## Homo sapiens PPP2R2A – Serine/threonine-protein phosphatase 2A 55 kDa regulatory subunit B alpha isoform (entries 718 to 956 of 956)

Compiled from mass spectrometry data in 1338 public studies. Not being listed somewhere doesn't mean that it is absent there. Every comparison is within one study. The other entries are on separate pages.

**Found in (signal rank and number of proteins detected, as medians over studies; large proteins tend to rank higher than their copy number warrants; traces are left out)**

- mature monocyte-derived dendritic cells (Homo sapiens with human herpesvirus 1): #2100 of 3800 (1 study)
- iPSC-derived dopaminergic neurons: #3200 of 8800 (1 study)
- HaCaT cells (Homo sapiens with Human alphaherpesvirus 1): #2600 of 5800 (1 study)
- cancer cell lines: #2900 of 6900 (2 studies, 2400 to 3400)
- Panc-1 cells: #2800 of 6600 (5 studies, 2200 to 3600)
- hepatocytes: #2300 of 4500 (5 studies, 1800 to 2700)
- spleen: #2000 of 3200 (1 study)
- vertebra: #2700 of 5700 (1 study)
- sonicate fluid: #1800 of 2700 (1 study)
- monocyte-derived mature dendritic cells (Homo sapiens with Human alphaherpesvirus 1): #2200 of 3900 (1 study)
- colon submucosa/wall: #1900 of 3000 (1 study)
- skull: #2600 of 5100 (1 study)
- placental villi: #2000 of 3200 (1 study)
- low-grade serous ovarian carcinoma cell lines: #2700 of 5500 (1 study)
- SCC61 cells: #2100 of 3300 (1 study)
- QH cells: #2200 of 3500 (1 study)
- monocyte-derived mature dendritic cells (Homo sapiens with Human alphaherpesvirus 2): #2300 of 3900 (1 study)
- placental villi (Homo sapiens with Zika virus): #2100 of 3200 (1 study)
- Merkel cell carcinoma xenograft tumor (Homo sapiens with Mus musculus): #3900 of 11000 (1 study)
- OV231 cells: #3200 of 7200 (1 study)
- BT-20 cells: #3000 of 6000 (2 studies, 1900 to 4000)
- pancreatic cancer cell lines: #2300 of 3500 (1 study)
- HLE-B3 cells: #2600 of 4600 (1 study)
- mature monocyte-derived dendritic cells (Homo sapiens with human herpesvirus 2): #2400 of 3800 (1 study)
- bile duct: #2700 of 4600 (1 study)
- anterior lens capsule: #3000 of 5500 (1 study)
- endometrium: #2500 of 4000 (1 study)
- proximal tubular epithelial cells: #3200 of 6400 (1 study)
- SK-BR-3 cells: #3100 of 5700 (2 studies, 2800 to 3300)
- SU.86.86 cells: #3700 of 7900 (1 study)
- CuFi-5 cells: #2500 of 3700 (1 study)
- occipital artery: #2800 of 4200 (1 study)
- PEO1 cells: #3500 of 6300 (1 study)
- pelvis: #3200 of 5400 (1 study)
- LM2 cells: #3800 of 7400 (1 study)
- temporal artery: #2800 of 4200 (1 study)
- N/TERT-1 keratinocytes: #3700 of 6900 (1 study)
- Hep3B2.1-7 cells: #4000 of 6600 (1 study)
- VL-17A cells: #4000 of 6100 (1 study)
- SNU-423 cells: #4400 of 6600 (1 study)

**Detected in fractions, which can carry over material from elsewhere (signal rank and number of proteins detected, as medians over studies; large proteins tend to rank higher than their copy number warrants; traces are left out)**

- LNCaP cells, extracellular vesicles: #260 of 3800 (1 study)
- HEK293 cells, cytosol: #280 of 3500 (1 study)
- fibroblasts, cytosol (Homo sapiens with Murine respirovirus): #450 of 5900 (1 study)
- HEK293F cells, cytoplasm: #440 of 5700 (1 study)
- fibroblasts, cytosol: #480 of 6100 (1 study)
- MHCCLM3 cells, extracellular vesicles: #280 of 1500 (1 study)
- MIA PaCa-2 cells, soluble fraction: #320 of 2000 (1 study)
- frontal cortex, sarkosyl-insoluble fraction: #350 of 2100 (1 study)
- engineered vascular tissue, ECM-enriched extract (guanidine): #700 of 7800 (1 study)
- MHCC97L cells, extracellular vesicles: #300 of 1500 (1 study)
- virions (Human betaherpesvirus 5 with Homo sapiens): #440 of 2800 (1 study)
- HEK293F cells, cytosol: #460 of 2900 (1 study)
- Jurkat cells, extracellular vesicles: #590 of 4100 (2 studies, 460 to 720)
- naive pluripotent stem cells, chromatin: #700 of 5600 (1 study)
- cerebral cortex, sarkosyl-insoluble fraction: #400 of 1800 (1 study)
- virions (Zaire ebolavirus with Homo sapiens): #570 of 3300 (1 study)
- brain white matter, myelin: #680 of 4600 (1 study)
- MDA-MB-231 cells, cytosol: #650 of 4200 (1 study)
- Expi293F cells, extracellular vesicles: #540 of 2900 (1 study)
- brain microvascular endothelial cells, extracellular vesicles: #560 of 2900 (1 study)
- U937 cells, culture medium: #490 of 2100 (1 study)
- brain, sarkosyl-insoluble fraction: #540 of 2500 (1 study)
- MEG-01 cells, secretome: #530 of 2300 (1 study)
- MCF7 cells, extracellular vesicles: #570 of 2600 (1 study)
- HEK293T cells, microsomes: #880 of 6400 (1 study)
- LAPC-4 cells, extracellular vesicles: #860 of 5600 (1 study)
- MIA PaCa-2 cells, culture medium: #580 of 2500 (1 study)
- HUVEC, culture medium: #650 of 3100 (1 study)
- iPSC-derived astrocytes, culture medium: #660 of 3100 (1 study)
- HCT116 cells, cytoplasm: #620 of 2700 (1 study)
- IMR-90 cells, soluble fraction: #1000 of 7100 (1 study)
- N/TERT keratinocytes, cell surface: #650 of 2800 (1 study)
- seminal plasma, extracellular vesicles: #590 of 2200 (1 study)
- HIPEC cells, extracellular vesicles (Homo sapiens with Human betaherpesvirus 5): #600 of 2300 (1 study)
- spinal cord, synaptoneurosomes: #950 of 5500 (1 study)
- K562 cells, lysosomal insoluble fraction: #770 of 3600 (1 study)
- MOLM-14 cells, extracellular vesicles: #690 of 2800 (1 study)
- HEK293 cells, soluble fraction: #850 of 4200 (1 study)
- foreskin fibroblasts, cytoplasm: #1000 of 5900 (1 study)
- iPSC-derived cortical neurons, insoluble fraction: #750 of 3200 (1 study)
- MDA-MB-231 cells, culture medium: #740 of 3000 (1 study)
- HEK293 cells, culture medium: #680 of 2500 (1 study)
- engineered vascular tissue, soluble extract: #1300 of 8100 (1 study)
- angular gyrus, Sarkosyl-soluble fraction: #900 of 4000 (1 study)
- breast adipose tissue, extracellular vesicles: #680 of 2300 (1 study)
- vascular smooth muscle cells, extracellular vesicles: #890 of 3900 (1 study)
- fetal cortex cerebroids, soluble ECM fraction: #770 of 2800 (1 study)
- pancreatic cancer cell lines, culture medium: #940 of 4100 (1 study)
- KG-1a cells, SMA-resistant membranes: #770 of 2700 (1 study)
- Huh7 cells, cytoplasm: #1200 of 5700 (1 study)
- iPSC-derived astrocytes, extracellular vesicles: #800 of 2700 (1 study)
- T128 cells, cell surface: #830 of 2800 (1 study)
- hippocampus, lysis buffer extract: #1100 of 4300 (1 study)
- cerebral cortex, synaptoneurosomes: #1200 of 5400 (1 study)
- lung cancer cell lines, culture medium: #1100 of 4100 (1 study)
- colorectal cancer cell lines, culture medium: #1100 of 4100 (1 study)
- BLaER1 cells, chromatin: #1200 of 4800 (1 study)
- neuroblastoma xenograft, plasma membrane: #1200 of 4400 (1 study)
- cerebral cortex, microvessels: #1400 of 6100 (1 study)
- NGP cells, plasma membrane: #1400 of 5500 (1 study)
- A549 cells, late endosomes (Homo sapiens with Influenza A virus): #1600 of 7200 (1 study)
- HBEC34-KT cells, culture medium: #1400 of 5000 (1 study)
- A549 cells, early endosomes (Homo sapiens with Influenza A virus): #1800 of 7400 (1 study)
- K562 cells, NP-40-soluble fraction: #1500 of 5400 (1 study)
- LS1034 cells, culture medium: #1700 of 5700 (1 study)
- angular gyrus, sarkosyl-insoluble fraction: #2200 of 7500 (1 study)

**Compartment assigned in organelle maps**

- cytosol: U2OS cells, HEK293 cells, SGBS adipocytes, SGBS preadipocytes, THP-1 cells, iNeurons, HaCaT cells, iPSC-CMs, CFBE41o- cells, A549 cells

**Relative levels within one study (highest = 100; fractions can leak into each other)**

- BT-549 cells 100, HCC1187 cells 87, MCF7 cells 71, HCC1569 cells 63, down to HCC70 cells 40
- BT-549 cells 100, SUM185PE cells 63, HCC2157 cells 54, MDA-MB-231 cells 50, down to MDA-MB-468 cells 38
- liver sinusoidal endothelial cells 100, hepatic stellate cells 65, hepatocytes 26, Kupffer cells 22
- induced pluripotent stem cells 100, RKO cells 93, HT-29 cells 44
- SUP-B15 cells cell surface 100, SEM cells cell surface 92, BEL-1 cells cell surface 69, RS4;11 cells cell surface 66, down to BV-173 cells cell surface 27
- MOLM-13 cells 100, U-937 cells 100, MV4-11 cells 87, OCI-AML3 cells 80, down to KG-1 cells 23
- COR-L24 cells 100, KYSE-270 cells 53, TT cells 46, SU.86.86 cells 24
- fractions of trophectoderm stem cells: extracellular vesicles 100, whole 75, nanovesicles 47
- Huh7 cells 100, HLE cells 75, Hep3B cells 71, PLC/PRF/5 cells 57, down to SNU-182 cells 27
- MM.1S cells extracellular vesicles 100, H929 cells extracellular vesicles 45, U266 cells extracellular vesicles 24
- SW1990 cells 100, HPAC cells 91, MIA PaCa-2 cells 90, AsPC-1 cells 85, down to PANC-1 cells 29
- JHOC-5 cells 100, IGROV1 cells 88, A2780 cells 83, SK-OV-3 cells 65, down to NIH:OVCAR-3 cells 30
- fractions of neural stem cells: cytosol 100, whole 99, nucleus 49
- BT-549 cells 100, MCF10A cells 68, MDA-MB-231 cells 40
- fractions of HEK293T cells: whole 100, microsomes 100, REEP5-positive ER membrane vesicles 46
- fractions of MDA-MB-231 cells: small extracellular vesicles 100, motile vesicles 45, large extracellular vesicles 45, blebbisomes 45

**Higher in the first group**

- human 22Rv1 prostate cancer cells | PeS-9 (4 µM, 48 h) vs DMSO vehicle | quantified only in PeS-9 48 h (n=3)
- human 22Rv1 prostate cancer cells vs human RWPE-1 benign prostate epithelial cells | 22Rv1 prostate cancer cells vs benign RWPE-1 cells, both in MEM | 2.3-fold (n=3)
- human A549 lung carcinoma cells (lysate) | actinomycin D + nutlin-3a vs untreated | 1.8-fold (n=3)
- human Calu-3 cells | SARS-CoV-2 infection (24 h) vs mock | 1.7-fold (n=3)
- human HEK293T cells | MG132 vs DMSO in cysteine-free medium | 1.7-fold (n=4)
- lysosomes purified from human HEK293T cells | LYSET knockout vs wild type | 2.2-fold (n=3)
- human Hep3B hepatoma cells with endogenous PNPLA3 (HiBiT-tagged) | PNPLA3-I148M vs wild-type PNPLA3 | 1.3-fold (n=8)
- human Hep3B hepatoma cells with endogenous PNPLA3 (HiBiT-tagged) | PNPLA3-I148M vs wild-type PNPLA3, both treated with oleic acid for 16 h | 1.4-fold (n=8)
- immature hepatocytes (day 16 of differentiation) derived from human embryonic stem cells | HNF4A DNA-binding domain deletion vs wild type, at day 16 | 1.5-fold (n=4)
- human KOLF2.1J iPSCs differentiated into neurons in culture | day 10 of neuronal differentiation vs undifferentiated iPSCs | 1.8-fold (n=5)
- human KOLF2.1J iPSCs differentiated into neurons in culture | day 14 of neuronal differentiation vs undifferentiated iPSCs | 1.8-fold (n=5)
- human KOLF2.1J iPSCs differentiated into neurons in culture | day 21 of neuronal differentiation vs undifferentiated iPSCs | 1.7-fold (n=5)
- human KOLF2.1J iPSCs differentiated into neurons in culture | day 28 of neuronal differentiation vs undifferentiated iPSCs | 1.8-fold (n=5)
- lysosomes isolated by Lyso-IP from human K562 CRISPRi cells (total lysosomal extract) | ATP6V1E1 knockdown vs non-targeting control | 1.7-fold (n=3)
- immortalized human KM155C25 skeletal muscle satellite cells | differentiation day 4 (96 h) vs proliferating myoblasts (day -1) | 1.4-fold (n=3)
- RIPA-soluble protein fraction of human liver tissue | severe alcohol-related hepatitis vs healthy liver | 1.5-fold (n=11)
- human LNCaP prostate cancer cells vs human RWPE-1 benign prostate epithelial cells | LNCaP prostate cancer cells vs benign RWPE-1 cells, both in MEM | 2-fold (n=3)
- extracellular vesicles secreted by human MOLM-14 acute myeloid leukemia cells | 100 nM crenolanib vs DMSO control | 1.3-fold (n=3)
- extracellular vesicles secreted by human MOLM-14 acute myeloid leukemia cells | 10 nM crenolanib plus 50 nM HPI-1 vs DMSO control | 1.3-fold (n=3)
- human OE33 oesophageal adenocarcinoma cells | radioresistant OE33R vs parental radiosensitive OE33P | 1.6-fold (n=4)
- human RD embryonal rhabdomyosarcoma cells | STAU1 knockdown vs control | 1.7-fold (n=3)
- human ReNcell neural stem cells differentiated into neurons | day 18 vs day 0 of neuronal induction, 2D culture | 1.3-fold (n=2)
- sonicate fluid from arthroplasty components removed at revision surgery from people | periprosthetic joint infection vs non-infectious arthroplasty failure | 2.9-fold (n=24)
- human SW1222 colorectal cancer cells | hypoxia vs normoxia, both at pH 7.4 | 1.6-fold (n=3)
- chromatin fraction of human U2OS cells | H2O2 (5 min) vs untreated | 2.4-fold (n=4)
- chromatin fraction of human U2OS cells | H2O2 (20 min) vs untreated | 2.1-fold (n=4)

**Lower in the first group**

- angular gyrus of human brain, sarkosyl-insoluble fraction | Alzheimer's disease vs age-matched controls | 1.8-fold (n=44)
- cultured human cancer cells carrying mutant p53 R273H | p62 knockdown vs control shRNA | 2-fold (n=2)
- esophageal biopsies from humans | Barrett's esophagus vs normal esophagus | 2-fold (n=5)
- laser-microdissected epithelial cells from human fallopian tube lesions and high-grade serous carcinoma | invasive carcinoma vs FOXJ1-negative epithelium | 1.7-fold (n=6)
- human HEK293 cells | formalin fixation vs fresh-frozen, 120 min heat incubation | 1.9-fold (n=4)
- human HEK293T cells | cPDS vs untreated | 1.7-fold (n=5)
- human HMC3 microglial cells | narciclasine (24 h) vs DMSO | 1.5-fold (n=3)
- human HMC3 microglial cells | Torin2 (24 h) vs DMSO | 1.5-fold (n=3)
- small extracellular vesicles from the supernatant of human iPSC-derived astrocytes | JC polyomavirus infection (day 21) vs mock infection | 1.7-fold (n=4)
- human Ff-I01 iPSCs differentiated into hepatocyte-like cells in 2D culture | day 7 of differentiation vs day 0 iPSCs | 1.5-fold (n=3)
- human Ff-I01 iPSCs differentiated into hepatocyte-like cells in 2D culture | day 9 of differentiation vs day 0 iPSCs | 1.4-fold (n=3)
- human Ff-I01 iPSCs differentiated into hepatocyte-like cells in 2D culture | day 11 of differentiation vs day 0 iPSCs | 1.8-fold (n=3)
- human Ff-I01 iPSCs differentiated into hepatocyte-like cells in 2D culture | day 13 of differentiation vs day 0 iPSCs | 2.4-fold (n=3); this study has 2 more such comparisons
- human LNCaP prostate cancer cells grown as 3D organoids in matrix | bicalutamide-resistant vs parental | 1.6-fold (n=4)
- human MDA-MB-231 breast cancer cells vs human MCF-10A breast epithelial cells | MDA-MB-231 triple-negative breast cancer cells vs non-tumorigenic MCF-10A cells | 1.7-fold (n=9)
- human PaTu-8902 pancreatic cancer cells | 5 uM brequinar (24 h) vs DMSO | 1.3-fold (n=3)
- human SH-SY5Y neuroblastoma cells | retinoic acid in 10% FBS for 6 days vs undifferentiated | 1.8-fold (n=3)
- human SH-SY5Y neuroblastoma cells | retinoic acid then retinoic acid plus TPA in 10% FBS for 6 days vs undifferentiated | 1.9-fold (n=3)
- human SH-SY5Y neuroblastoma cells | retinoic acid then retinoic acid plus TPA in 3% FBS for 6 days vs undifferentiated | 1.5-fold (n=3)
- culture supernatant of human THP-1 cells | TNF plus cycloheximide (4 h) vs before treatment | 2.2-fold (n=4)
- extracellular vesicles from human U266 multiple myeloma cells vs extracellular vesicles from human MM.1s multiple myeloma cells | U266 EVs vs MM.1s EVs | 4.2-fold (n=3)

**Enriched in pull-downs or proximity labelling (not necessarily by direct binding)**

- glutathione-Sepharose pull-downs from human 293T cell lysate | GST-Spike tail (1237-1273) pull-down vs GST alone | 7.5-fold (n=3)
- anti-FLAG pull-downs from human CHLA-06 atypical teratoid rhabdoid tumor cells | 3xFLAG-AMBRA1 pull-down vs 3xFLAG alone, both with pevonedistat | 2.1-fold (n=5)
- anti-FLAG pull-downs from human CHLA-266 atypical teratoid rhabdoid tumor cells | 3xFLAG-AMBRA1 pull-down vs 3xFLAG alone, both with pevonedistat | 2.1-fold (n=5)
- anti-V5 pull-downs from human COV318 ovarian cancer cells | V5-CT45 pull-down vs V5 alone | 3.9-fold (n=3)
- GFP pull-downs from human cells | full-length MKLP2-GFP pull-down vs GFP alone | quantified only in MKLP2 full-length (n=3)
- anti-FLAG pull-downs from human DU145 cells | SpCas9-Flag pull-down vs negative control pull-down | 3-fold (n=3)
- biotinylated DNA pull-downs from nuclear extracts of human glioblastoma stem cells | IQGAP3 promoter region 1 DNA pull-down vs control pull-down | 5.8-fold (n=2)
- biotinylated DNA pull-downs from nuclear extracts of human glioblastoma stem cells | IQGAP3 promoter region 2 DNA pull-down vs control pull-down | 5.7-fold (n=2)
- Strep-Tactin pull-downs from human HEK293 Flp-In T-REx cells stably expressing Strep-HA tagged bait proteins | PP1alpha pull-down vs GFP alone | 2.9-fold (n=3)
- anti-GFP pull-downs from human HEK293-derived cells | TTC33-EGFP pull-down vs non-tagged control | quantified only in TTC33-EGFP (n=3)
- GFP-Trap pull-downs from nuclear-enriched extracts of human HEK293 Flp-In T-REx cells | eGFP-FAN1 pull-down vs parental cells without GFP-FAN1 | 6.1-fold (n=4)
- pull-downs from human HEK293 cells | MBP-TTC33 pull-down vs empty-vector control | quantified only in MBP-TTC33 (n=2)
- Halo-tag affinity purifications from transiently transfected human 293T cells | Halo-SAP25 1-200 pull-down vs Halo alone | quantified only in SAP25 1-200 (n=2)
- anti-FLAG pull-downs from human HEK293T cells | FLAG-SCRIB pull-down vs control pull-down | 4.4-fold (n=9)
- streptavidin pull-downs of biotinylated proteins from human HEK293T cells | N-terminal BirA-PAX3-FOXO1 proximity labelling vs BirA alone | 2.4-fold (n=4)
- anti-FLAG pull-downs from human HEK293T cells transfected with FLAG-tagged YARS1 vs anti-FLAG pull-downs from human HEK293T cells transfected with FLAG tag only | FLAG-YARS1 pull-down vs FLAG tag alone | quantified only in FLAG-YARS1 (n=3)
- anti-FLAG pull-downs from human HEK293T cells transiently transfected with 3xFLAG constructs | 3xFLAG-DIDO1 pull-down vs empty vector | 9-fold (n=3)
- anti-FLAG pull-downs from human HEK293T cells transiently transfected with 3xFLAG constructs | 3xFLAG-DIDO2 pull-down vs empty vector | 3.5-fold (n=3)
- anti-FLAG pull-downs from human HEK293T cells transiently transfected with 3xFLAG constructs | 3xFLAG-DIDO3 pull-down vs empty vector | 6.1-fold (n=3)
- anti-FLAG pull-downs from human HEK293T cells transiently transfected with 3xFLAG constructs | 3xFLAG-DIDO3 ΔSPOC pull-down vs empty vector | 7.2-fold (n=3)
- anti-FLAG pull-downs from human HEK293T cells | FLAG-USP19 pull-down vs FLAG-MXRA8 pull-down | 2.6-fold (n=4)
- anti-Flag pull-downs from human HEK293T cells | Flag-p62 pull-down vs empty vector pull-down | 27-fold (n=3)
- Strep-Tactin pull-downs from human HEK293T cells | AKAP2 pull-down vs empty vector pull-down | 14-fold (n=3)
- anti-FLAG pull-downs from human umbilical vein endothelial cells (HUVECs) transduced with adenovirus | FLAG-YAP S127A pull-down vs GFP control pull-down | 2.1-fold (n=3)
- pull-downs with immobilised C-SH2 inhibitor peptide beads from human Jurkat T cell lysate vs pull-downs with control beads without peptide from human Jurkat T cell lysate | C-SH2 inhibitor peptide beads vs control beads without peptide | 3.4-fold (n=4)
- StcE E447D mucin pull-downs from human K562 leukemia cell lysate vs human K562 leukemia cell lysate | StcE E447D pull-down vs unenriched lysate | 12-fold (n=3)
- streptavidin BioID pull-downs from human LX-2 hepatic stellate cells | BirA-YAP pull-down vs BirA empty | 4-fold (n=3)
- streptavidin BioID pull-downs from human LX-2 hepatic stellate cells | BirA-TAZ pull-down vs BirA empty | 2.2-fold (n=3)
- FLAG-GFP tandem affinity purifications from human MCF10A cells | FLAG-GFP PPP2R1A pull-down vs FLAG-GFP alone | quantified only in MCF10A PPP2R1A (n=3)
- FLAG-PC tandem affinity purifications from human MCF10A cells expressing FLAG-GFP PPP2R1A | WSC tandem affinity purification vs control purification | quantified only in WSC purification (n=2)
- FLAG-GFP tandem affinity purifications from human MDA-MB-231 cells | FLAG-GFP PPP2R1A pull-down vs FLAG-GFP alone | quantified only in MDA PPP2R1A (n=3)
- streptavidin pull-downs of biotinylated proteins from human MDA-MB-231 cells expressing myc-BioID2, grown with biotin | BioID2-NRBP1 pull-down vs BioID2 alone | 3.2-fold (n=3)
- streptavidin pull-downs of biotinylated proteins from human MRC-5/hTERT lung fibroblasts expressing TurboID fusions | IFNAR1-TurboID vs Lyn11-GFP-TurboID, both with IFN-α2 for 60 min | 3.4-fold (n=3)
- streptavidin pull-downs from human cells with doxycycline-induced NRAS Q61R expression after 14 days of senescence induction | 673A-MA probe pull-down vs DMSO no-probe control | 6.1-fold (n=4)
- anti-V5 pull-downs from human OVCAR5 ovarian cancer cells | V5-CT45 pull-down vs V5 alone | 11-fold (n=3)
- streptavidin pull-downs from patient-derived glioblastoma culture U3017MG | surface-biotinylated capture vs control capture, hypoxia | 19-fold (n=3)
- anti-FLAG pull-downs from lactate-purified human pluripotent stem cell-derived cardiomyocytes | FLAG-ALPK3 pull-down vs empty vector control pull-down | 4.7-fold (n=5)
- anti-HA pull-downs from human SK-N-BE2 neuroblastoma cells expressing HA-tagged proteins | HA-NPHP4 wild-type pull-down vs HA-GFP alone | 3.5-fold (n=4)
- anti-HA pull-downs from human SK-N-BE2 neuroblastoma cells expressing HA-tagged proteins | HA-NPHP4 S862N pull-down vs HA-GFP alone | 3-fold (n=4)
- anti-Strep pull-downs from KSHV-infected human TREx-BCBL1-RTA cells expressing strep-tagged proteins | vIRF1 AAA mutant pull-down vs GFP pull-down | quantified only in vIRF1 AAA (n=2)
- streptavidin pull-downs from human U87MG glioma cells | surface-biotinylated capture vs control capture, normoxia | quantified only in Surface normoxia (n=3)
- streptavidin pull-downs from human U87MG glioma cells | surface-biotinylated capture vs control capture, hypoxia | 12-fold (n=3)

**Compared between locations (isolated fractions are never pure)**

- Homo sapiens CD4+ T cells | nucleus vs cytosol, resting cells | 4.8-fold lower (n=3)
- Homo sapiens CD4+ T cells | membrane/organelle fraction vs cytosol, resting cells | 3.1-fold lower (n=3)
- cortical brain tissue of healthy adult humans | isolated cerebral vessels vs bulk cortical tissue | 6.1-fold lower (n=4)
- Homo sapiens cultured cells | nucleus vs cytoplasm in mock-infected cells | 6.5-fold lower (n=4)
- conditioned medium of human DiFi colorectal cancer cells | supermeres vs extracellular vesicle pellet, 2D culture | 4.8-fold lower (n=3)
- Homo sapiens | fibroblasts vs embryonic stem cells | 1.8-fold lower (n=3)
- laser-capture microdissected formalin-fixed lung tissue from humans | fibroblastic foci vs IPF alveoli | 1.7-fold lower (n=12)
- Homo sapiens | foreskin fibroblasts vs H9 embryonic stem cells | 1.3-fold lower (n=3)
- Homo sapiens foreskin fibroblasts | nuclear vs cytoplasmic fraction, mock-infected | 8.1-fold lower (n=3)
- Homo sapiens | immortalized HCMEC/D3 cells vs primary HBMVEC | 2.7-fold lower (n=3)
- Homo sapiens | HCT116 vs HCT15 cells, both with BSA vehicle | 1.7-fold lower (n=6)
- Homo sapiens HEK293F cells | nuclear fraction vs cytoplasmic fraction | 5-fold lower (n=4)
- Homo sapiens | hepatic stellate cells vs hepatocytes | 2.7-fold higher (n=3)
- Homo sapiens | HepG2 cells vs PH5CH hepatocytes | 1.6-fold higher (n=3)
- Homo sapiens | HLE cells vs PH5CH hepatocytes | 2.3-fold higher (n=3)
- Homo sapiens | HT-29 cells vs iPSCs | 2.2-fold lower (n=3)
- Homo sapiens | KURAMOCHI vs OVSAHO cells | 1.7-fold lower (n=6)
- Homo sapiens | liver sinusoidal endothelial cells vs hepatocytes | 3.9-fold higher (n=3)
- extracellular vesicles from human MDA-MB-231 breast cancer cells | MoVes vs small EVs | 2.2-fold lower (n=3)
- human neural stem cells | nucleus vs whole cell input | 1.8-fold lower (n=4)
- human neural stem cells | nucleus vs cytosol | 2-fold lower (n=4)
- Homo sapiens | subacromial bursa vs supraspinatus tendon | 1.5-fold higher (n=7)
- human SW620 colorectal cancer cells | small membrane-bound remnants vs cell lysate | 2.1-fold higher (n=3)

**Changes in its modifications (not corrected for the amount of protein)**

- K396 acetylation (P63151): human HAP1 cells | HDAC3 knockout with catalytically inactive HDAC3 vs wild type | 1.7-fold lower (n=3)
- S167 phosphorylation (P63151): human BT-474 cells | 10% serum (10 min) vs untreated | 6.5-fold lower (n=4)
- S167 phosphorylation (P63151): human cardiac myocytes (HCM) in culture | 10% serum (10 min) vs untreated | 3.9-fold lower (n=4)